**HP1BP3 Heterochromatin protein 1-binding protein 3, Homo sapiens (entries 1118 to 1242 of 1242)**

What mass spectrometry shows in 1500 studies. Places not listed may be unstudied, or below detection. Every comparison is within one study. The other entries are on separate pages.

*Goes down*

  schizophrenia patient-derived vs healthy control-derived [cerebral organoids (35-40 days in vitro) differentiated from human induced pluripotent stem cells]: 1.4-fold (n=8)
  rosiglitazone vs solvent control [adipocytes differentiated in culture from stromal vascular fraction cells of human subcutaneous adipose tissue]: 1.5-fold (n=7)
  menadione vs untreated [human DU145 prostate cancer cells]: 1.7-fold (n=4)
  toxic epidermal necrolysis vs healthy skin [pan-cytokeratin-positive keratinocytes laser-microdissected from FFPE skin biopsies of people]: 1.9-fold (n=5)
  eosinophilic esophagitis vs healthy control [esophageal epithelial biopsies from adults]: 2.4-fold (n=10)
  cerebral amyloid angiopathy vs non-demented controls (Braak 0-3) [frontal cortex tissue homogenates from human donors]: 1.6-fold (n=5)
  5 µM FRB44 vs untreated [patient-derived GNS166 glioma stem cells cultured as adherent neural stem cell cultures]: 1.7-fold (n=4)
  5 µM FRB56 vs untreated [patient-derived GNS166 glioma stem cells cultured as adherent neural stem cell cultures]: 1.6-fold (n=4)
  USP18 knockout vs wild type, both treated with IFN [human HAP1 cells]: 1.6-fold (n=3)
  IFNα2a vs untreated, in USP18 knockout [human HAP1 cells]: 1.5-fold (n=3)
  BRG1 knockout after 8 months vs early time point [human HCT116 colorectal cancer cells]: 1.4-fold (n=2)
  CSC-enriched spheroids in serum-free 3D culture vs adherent parental cells in serum-containing medium [human HCT116 colorectal cancer cells]: 1.6-fold (n=3)
  Httex1 72Q vs Httex1 16Q [urea-soluble insoluble fraction of human HEK293 cells transfected with huntingtin exon 1 constructs]: 3.4-fold (n=3)
  L444P GCase overexpression vs empty vector [human Flp-In T-REx HEK293 cells inducibly expressing V5-FLAG-tagged GCase or empty vector]: 1.3-fold (n=2)
  cysteine-free medium vs complete medium (24 h) [human HEK293T cells]: 1.6-fold (n=4)
  LYSET knockout vs wild type [lysosomes purified from human HEK293T cells]: 3-fold (n=3)
  ionizing radiation-induced senescence vs proliferating cells [human hTERT RPE-1 retinal pigment epithelial cells]: 1.8-fold (n=4)
  SARS-CoV infection (24 h) vs mock [human Huh7 hepatoma cells]: 2.1-fold (n=3)
  SARS-CoV infection (48 h) vs mock [human Huh7 hepatoma cells]: 1.9-fold (n=3)
  iPSC 201B7 vs parental dermal fibroblasts [human induced pluripotent stem cells 201B7 vs human dermal fibroblasts HDF1388 in culture]: 2.4-fold (n=3)
  lesional vs non-lesional skin of psoriasis patients [laser-microdissected inner epidermis (excluding stratum corneum) of human skin biopsies]: 1.6-fold (n=8)
  lesional psoriasis skin vs healthy control skin [laser-microdissected inner epidermis (excluding stratum corneum) of human skin biopsies]: 1.5-fold (n=8)
  erdafitinib-resistant vs parental [human JMSU1 bladder cancer cells]: 1.6-fold (n=3)
  chronic BRAF-inhibitor resistant vs parental, both DMSO-treated [human K029A melanoma cells]: 2.1-fold (n=3)
  ATP6V1E1 knockdown vs non-targeting control [lysosomes isolated by Lyso-IP from human K562 CRISPRi cells (total lysosomal extract)]: 1.9-fold (n=3)
  imatinib-resistant ImR vs parental K562, both drug-free [human K562 chronic myeloid leukemia cells and their imatinib-resistant derivative ImR]: 1.8-fold (n=4)
  LNCaP prostate cancer cells vs benign RWPE-1 cells, both in MEM [human LNCaP prostate cancer cells vs human RWPE-1 benign prostate epithelial cells]: 10-fold (n=3)
  fibrotic uninvolved airways vs non-fibrotic control airways [airway cells laser-microdissected from human lung tissue sections]: 1.6-fold (n=6)
  fibrotic honeycomb airways vs non-fibrotic control airways [airway cells laser-microdissected from human lung tissue sections]: 2.3-fold (n=6)
  classical Hodgkin lymphoma cells vs small lymphocytic lymphoma cells [laser-microdissected cells from FFPE lymph node tissue of a patient with composite lymphoma]: 2.4-fold (n=4, technical repeats)
  M1 macrophages vs monocytes [monocyte-derived myeloid cells from healthy human blood donors vs monocytes from healthy human blood donors]: 2.1-fold (n=3)
  M2 macrophages vs monocytes [monocyte-derived myeloid cells from healthy human blood donors vs monocytes from healthy human blood donors]: 2.4-fold (n=3)
  FGF2 (24 h) vs control [human MCF-7 breast cancer cells]: 1.9-fold (n=3)
  fixed for 24 h (1) vs fresh [single human MDA cells]: 1.5-fold (n=19)
  TR-57 (150 nM, 48 h) vs DMSO vehicle [human MDA-MB-231 triple-negative breast cancer cells]: 1.6-fold (n=11)
  formalin-fixed paraffin-embedded vs fresh frozen preservation [WHO grade I meningioma tumour tissue from patients]: 4.4-fold (n=8)
  baicalein vs control, both stimulated with TGF-β1 [human MRC-5 lung fibroblast cells]: 1.9-fold (n=3)
  acinar cell carcinoma vs normal [formalin-fixed paraffin-embedded pancreas tissue from people]: 1.6-fold (n=9)
  day 59 duct-like organoids vs day 13 pancreatic progenitors [pancreatic cells differentiated in vitro from human embryonic stem cell line HUES8]: 1.3-fold (n=3)
  48 h after enzymatic dissociation vs undissociated monolayer [human induced pluripotent stem cell-derived retinal pigment epithelium monolayers]: 1.6-fold (n=3)
  palbociclib alone (enlarged) vs palbociclib plus Torin1 for 6 days [human RPE1 cells arrested in G1 with palbociclib]: 1.6-fold (n=3)
  enlarged cells vs contact-inhibited cells, both in palbociclib for 6 days [human RPE1 cells arrested in G1 with palbociclib]: 1.6-fold (n=3)
  2 days after wounding vs 1 day after wounding [full-thickness skin biopsies from leg wounds of healthy older adults]: 1.3-fold (n=14)
  7 days after wounding vs 1 day after wounding [full-thickness skin biopsies from leg wounds of healthy older adults]: 1.5-fold (n=14)
  chronic vs acute stimulation at day 6 [in vitro stimulated primary human T cells]: 1.6-fold (n=3)
  chronic vs acute stimulation at day 8 [in vitro stimulated primary human T cells]: 2-fold (n=3)
  TNF plus Smac mimetic plus IDN-6556 (7 h) vs untreated [culture supernatant of human U937 cells]: 2.2-fold (n=4)
  IDN-6556 added to TNF plus Smac mimetic (7 h) [culture supernatant of human U937 cells]: 3.2-fold (n=4)
  etoposide-resistant WERI-ETOR vs parental WERI-RB1 [human WERI-RB1 retinoblastoma cells]: 1.8-fold (n=5)

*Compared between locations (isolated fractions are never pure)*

  embryonal carcinoma cells vs foreskin fibroblasts [Homo sapiens]: 3-fold lower (n=3)
  primary adipocytes vs stromal vascular fraction [Homo sapiens]: 6.9-fold lower (n=7)
  immune-enriched vs tumor-enriched cellular neighborhood [archival FFPE triple-negative breast cancer tissue, laser-microdissected cellular neighborhoods]: 1.8-fold lower (n=4)
  nucleus vs cytosol, resting cells [Homo sapiens CD4+ T cells]: 13-fold higher (n=3)
  isolated cerebral vessels vs bulk cortical tissue [cortical brain tissue of healthy adult humans]: 3.4-fold higher (n=4)
  nucleus vs cytoplasm in mock-infected cells [Homo sapiens cultured cells]: 310-fold higher (n=4)
  dorsal subventricular zone vs cerebral cortex [formalin-fixed paraffin-embedded mid-gestation human fetal brain tissue (14-16 gestational weeks)]: 2.6-fold lower (n=6)
  embryonic stem cells vs foreskin fibroblasts [Homo sapiens]: 5.1-fold lower (n=3)
  fibroblasts vs embryonic stem cells [Homo sapiens]: 5.7-fold higher (n=3)
  fibroblastic foci vs IPF alveoli [laser-capture microdissected formalin-fixed lung tissue from humans]: 1.9-fold higher (n=12)
  fibroblasts vs iPSCs [Homo sapiens]: 4.3-fold higher (n=3)
  foreskin fibroblasts vs H9 embryonic stem cells [Homo sapiens]: 2-fold higher (n=3)
  foreskin fibroblasts vs HS980 embryonic stem cells [Homo sapiens]: 2.4-fold higher (n=3)
  nuclear vs cytoplasmic fraction, mock-infected [Homo sapiens foreskin fibroblasts]: 210-fold higher (n=3)
  nuclear fraction vs cytoplasmic fraction [Homo sapiens HEK293F cells]: 11-fold higher (n=4)
  microsomes vs cell lysate [human HEK293T cells expressing cleavable epitope-tagged REEP5]: 5-fold higher (n=3)
  microsomes vs cell lysate [human HEK293T cells expressing cleavable epitope-tagged SEC61b]: 5.3-fold higher (n=3)
  HT-29 cells vs iPSCs [Homo sapiens]: 3.8-fold higher (n=3)
  Huh-7 Lunet hepatoma cells vs HEK293 cells [Homo sapiens]: 4.4-fold higher (n=4)
  hiPS cells vs HEK293 cells, both carrying inducible KRAB-dCas9 [Homo sapiens]: 2.7-fold lower (n=3)
  neurites vs somata, wild-type ZNF804A [Homo sapiens iPSC-derived cortical neurons]: 5.9-fold lower (n=5)
  100,000 g pellet vs 10,000 g pellet [extracellular vesicles from conditioned medium of human Jurkat cells]: 1.8-fold higher (n=3)
  KURAMOCHI vs OVSAHO cells [Homo sapiens]: 1.9-fold higher (n=6)
  KURAMOCHI vs NIHOVCAR3 cells [Homo sapiens]: 2.8-fold higher (n=6)
  KURAMOCHI vs CAOV3 cells [Homo sapiens]: 1.8-fold higher (n=6)
  blood vessels vs alveoli [laser-microdissected formalin-fixed paraffin-embedded lung sections from people with idiopathic pulmonary fibrosis]: 5.1-fold lower (n=3)
  MCF-7 vs HEK293 cells [Homo sapiens]: 1.7-fold higher (n=3)
  MoVes vs small EVs [extracellular vesicles from human MDA-MB-231 breast cancer cells]: 19-fold lower (n=3)
  monocytes vs CD8+ T cells [Homo sapiens]: 2.6-fold lower (n=4)
  nucleus vs whole cell input [human neural stem cells]: 2.8-fold higher (n=4)
  nucleus vs cytosol [human neural stem cells]: 4.4-fold higher (n=4)
  hSYN1::dTomato+ neurons vs SOX2::EGFP+ progenitors at day 40 [Homo sapiens]: 1.7-fold higher (n=3)
  hSYN1::dTomato+ neurons vs SOX2::EGFP+ progenitors at day 120 [Homo sapiens]: 1.4-fold higher (n=3)
  RKO cells vs iPSCs [Homo sapiens]: 2.8-fold higher (n=3)
  spinal cord vs cerebral cortex [formalin-fixed paraffin-embedded mid-gestation human fetal brain tissue (14-16 gestational weeks)]: 2.7-fold lower (n=6)
  whole adipose tissue vs stromal vascular fraction [Homo sapiens]: 3.2-fold lower (n=7)

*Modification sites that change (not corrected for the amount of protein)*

  K468 acetylation (Q5SSJ5): KANSL2 knockout vs wild type [human JJN3 multiple myeloma cells]: 1.9-fold lower (n=4)
  K517 acetylation (Q5SSJ5): MS-275 (3 µM, 24 h) vs untreated [human HAP1 cells]: 1.4-fold higher (n=3)
  S110 phosphorylation (Q5SSJ5): copanlisib plus subasumstat (24 h) vs vehicle control (24 h) [human pancreatic ductal adenocarcinoma cells]: 1.8-fold higher (n=3)
  S142 phosphorylation (Q5SSJ5): vvDD-IL2 vaccinia virus infection vs mock [human PANC-1 pancreatic carcinoma cells]: 1.4-fold higher (n=4)
  S156 phosphorylation (Q5SSJ5): hypoxia and glucose deprivation vs normoxia and glucose-replete [human 5637 bladder cancer cells]: 3-fold lower (n=3)
  S156 phosphorylation (Q5SSJ5): 4 days vs 0 min of differentiation [human pluripotent stem cells differentiating into cerebral organoids]: 1.7-fold higher (n=4)
  S156 phosphorylation (Q5SSJ5): 8 days vs 0 min of differentiation [human pluripotent stem cells differentiating into cerebral organoids]: 2.4-fold higher (n=4)
  S248 phosphorylation (Q5SSJ5): 10% serum (10 min) vs untreated [human ML-1 cells]: 43-fold lower (n=4)
  S248 phosphorylation (Q5SSJ5): DYRK1B-SFB overexpression (doxycycline, 36 h) vs DYRK1B control line [human RPE1 epithelial cells]: 1.7-fold higher (n=2)
  S441 phosphorylation (Q5SSJ5): monkeypox virus infection (12 h) vs mock [human foreskin fibroblast HFF-1 cells]: 3.2-fold lower (n=5)
  S441 phosphorylation (Q5SSJ5): monkeypox virus infection (24 h) vs mock [human foreskin fibroblast HFF-1 cells]: 6.9-fold lower (n=5)
  S441 phosphorylation (Q5SSJ5): copanlisib plus subasumstat (24 h) vs vehicle control (24 h) [human pancreatic ductal adenocarcinoma cells]: 1.7-fold higher (n=3)
  S441 and/or S442 and/or S446 phosphorylation (Q5SSJ5): LB-100 (4 µM, 12 h) vs untreated [human SW-480 colorectal adenocarcinoma cells]: 2.7-fold lower (n=4)
  S441 and/or S442 and/or S446 phosphorylation (Q5SSJ5): 10 µM ALGERNON (72 h) vs untreated [human U251 glioblastoma cells]: 1.5-fold lower (n=4)
  S442 phosphorylation (Q5SSJ5): monkeypox virus infection (12 h) vs mock [human foreskin fibroblast HFF-1 cells]: 3.2-fold lower (n=5)
  S442 phosphorylation (Q5SSJ5): monkeypox virus infection (24 h) vs mock [human foreskin fibroblast HFF-1 cells]: 6.3-fold lower (n=5)
  S442 phosphorylation (Q5SSJ5): copanlisib plus subasumstat (24 h) vs vehicle control (24 h) [human pancreatic ductal adenocarcinoma cells]: 1.7-fold higher (n=3)
  S446 phosphorylation (Q5SSJ5): monkeypox virus infection (12 h) vs mock [human foreskin fibroblast HFF-1 cells]: 3.3-fold lower (n=5)
  S446 phosphorylation (Q5SSJ5): monkeypox virus infection (24 h) vs mock [human foreskin fibroblast HFF-1 cells]: 7.3-fold lower (n=5)
  S446 phosphorylation (Q5SSJ5): copanlisib plus subasumstat (24 h) vs vehicle control (24 h) [human pancreatic ductal adenocarcinoma cells]: 1.7-fold higher (n=3)
  S465 phosphorylation (Q5SSJ5): activation for 6 h vs unstimulated [human Jurkat T cells]: 6.2-fold higher (n=3)
  S47 phosphorylation (Q5SSJ5): DYRK1B-SFB overexpression (doxycycline, 36 h) vs DYRK1B control line [human RPE1 epithelial cells]: 1.4-fold lower (n=2)
  S6 phosphorylation (Q5SSJ5): activation for 6 h vs unstimulated [human Jurkat T cells]: 2.6-fold higher (n=3)
  S6 phosphorylation (Q5SSJ5): ARS-1620 (24 h) vs DMSO [human MIA PaCa-2 pancreatic cancer cells grown in 3D ultra-low adherence culture]: 3.6-fold higher (n=3)
  S6 phosphorylation (X6RGJ2): lapatinib (24 h) vs DMSO [human OE19 oesophageal adenocarcinoma cells]: 5-fold higher (n=3)
  S6 phosphorylation (Q5SSJ5): cisplatin for 24 h vs untreated, V5-CT45 cells [human OVCAR5 ovarian cancer cells]: 1.5-fold lower (n=4)
  S6 phosphorylation (Q5SSJ5): vvDD-IL2 vaccinia virus infection vs mock [human PANC-1 pancreatic carcinoma cells]: 1.4-fold higher (n=4)
  S6 phosphorylation (X6RGJ2): DYRK1A(WT)-SFB overexpression vs parental [human RPE-1 retinal pigment epithelial cells]: 2.5-fold lower (n=4)
  S6 phosphorylation (X6RGJ2): kinase-dead DYRK1A(K188R)-SFB vs wild-type DYRK1A-SFB overexpression [human RPE-1 retinal pigment epithelial cells]: 2.2-fold higher (n=4)
  S6 phosphorylation (Q5SSJ5): TNF (3 h) vs DMSO vehicle [human U937 cells (control clones)]: 22-fold higher (n=7)
  S6 phosphorylation (Q5SSJ5): TNF plus Smac mimetic plus IDN-6556 vs TNF plus Smac mimetic (3 h) [human U937 cells (control clones)]: 6.6-fold lower (n=7)
  T461 phosphorylation (Q5SSJ5): USP7 inhibitor (2 h) vs untreated [human retinal pigment epithelial cells]: 1.7-fold lower (n=3)
  T461 phosphorylation (Q5SSJ5): USP7 inhibitor (4 h) vs untreated [human retinal pigment epithelial cells]: 1.8-fold lower (n=2)
  T461 phosphorylation (Q5SSJ5): okadaic acid vs untreated [human retinal pigment epithelial cells]: 2.4-fold lower (n=3)
  T51 phosphorylation (Q5SSJ5): DYRK1B-SFB overexpression (doxycycline, 36 h) vs DYRK1B control line [human RPE1 epithelial cells]: 1.5-fold lower (n=2)
  T51 phosphorylation (Q5SSJ5): 4 days vs 0 min of differentiation [human pluripotent stem cells differentiating into cerebral organoids]: 1.9-fold higher (n=4)
  T51 phosphorylation (Q5SSJ5): 8 days vs 0 min of differentiation [human pluripotent stem cells differentiating into cerebral organoids]: 2.7-fold higher (n=4)
  T85 phosphorylation (Q5SSJ5): hypoxia and glucose deprivation vs normoxia and glucose-replete [human 5637 bladder cancer cells]: 2-fold higher (n=3)
  T85 phosphorylation (Q5SSJ5): orthochromatic stage vs polychromatophilic stage [FACS-sorted erythroid cells from in vitro differentiation of human CD34+ hematopoietic stem and progenitor cells]: 2.4-fold higher (n=4)
  Y379 phosphotyrosine (Q5SSJ5): ETC-159 (56 h) vs vehicle [orthotopic xenograft tumours of human HPAF-II pancreatic cancer cells in NSG mice]: quantified only in ETC-159 56 h (n=5)